Gamma-aminobutyric acid receptor subunit gamma-2 (GABRG2) in Homo sapiens [P18507]

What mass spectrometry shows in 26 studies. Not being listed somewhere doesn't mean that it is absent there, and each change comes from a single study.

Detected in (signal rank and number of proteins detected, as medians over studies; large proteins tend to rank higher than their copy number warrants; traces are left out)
- white matter — no. 1300 of 6900 (1 study)
- perirhinal cortex — no. 1400 of 4900 (1 study)
- CA1 region of hippocampus — no. 1500 of 5300 (1 study)
- occipital cortex — no. 1300 of 3800 (1 study)
- temporal cortex — no. 1500 of 4800 (2 studies, 1300 to 1800)
- entorhinal cortex — no. 1600 of 4800 (1 study)
- brain — no. 1500 of 4700 (3 studies, 1100 to 1700)
- parietal cortex — no. 1600 of 3700 (1 study)
- temporal lobe — no. 1700 of 3800 (1 study)
- substantia nigra — no. 2000 of 5200 (1 study)
- prefrontal cortex — no. 2700 of 8500 (1 study)
- hippocampal graft (Homo sapiens with Mus musculus) — no. 2700 of 7600 (1 study)
- frontal cortex — no. 2000 of 4100 (3 studies, 1800 to 3500)
- dentate gyrus — no. 2200 of 4900 (1 study)
- cerebellum — no. 2000 of 3700 (5 studies, 1700 to 2200)
- cerebral cortex — no. 2400 of 5500 (4 studies, 1500 to 3400)
- hippocampus — no. 2400 of 4800 (3 studies, 1700 to 2700)
- iPSC-derived cortical neurons — no. 2500 of 4600 (1 study)
- Purkinje cells — no. 2200 of 3400 (1 study)

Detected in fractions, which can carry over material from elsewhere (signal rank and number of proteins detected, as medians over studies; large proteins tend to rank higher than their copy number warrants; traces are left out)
- angular gyrus, sarkosyl-insoluble fraction — no. 1400 of 7500 (1 study)

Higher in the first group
- cortical organoids (IDMA medium) vs undifferentiated iPSCs [10-week cortical organoids differentiated from human induced pluripotent stem cells vs human induced pluripotent stem cells (UCLiOO017-A-1 line)]: quantified only in IDMA organoid (n=3)
- cortical organoids (BrainPhys medium) vs undifferentiated iPSCs [10-week cortical organoids differentiated from human induced pluripotent stem cells vs human induced pluripotent stem cells (UCLiOO017-A-1 line)]: quantified only in BrainPhys organoid (n=3)
- Ngn2-induced neurons (18 days) vs hiPSCs [human hiPSC-derived Ngn2-induced neurons vs human hiPSCs]: quantified only in iN neurons (n=2)

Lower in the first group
- HSV-1 (MOI 1, 5 days) vs mock infection [human iPSC-derived (KOLF2.1J) neurons differentiated for 21 days]: 2× (n=3)